Title: GFM1 (Elongation factor G, mitochondrial), Gallus gallus

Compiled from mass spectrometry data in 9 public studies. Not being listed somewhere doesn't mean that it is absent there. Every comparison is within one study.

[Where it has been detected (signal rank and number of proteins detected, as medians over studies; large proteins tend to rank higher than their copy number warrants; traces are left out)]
midbrain	no. 340 of 5800 (1 study)
bursa of Fabricius (Gallus gallus with Reticuloendotheliosis virus)	no. 540 of 5600 (1 study)
DT40 cells	no. 900 of 5100 (2 studies, 790 to 1000)
chondrogenic micromass culture	no. 1000 of 5900 (1 study)
liver	no. 780 of 3300 (2 studies, 730 to 840)
brain	no. 1800 of 6300 (1 study)

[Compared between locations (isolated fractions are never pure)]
Gallus gallus embryo cells; migrasomes (trypsin) vs cell body: 1.9x higher (n=2)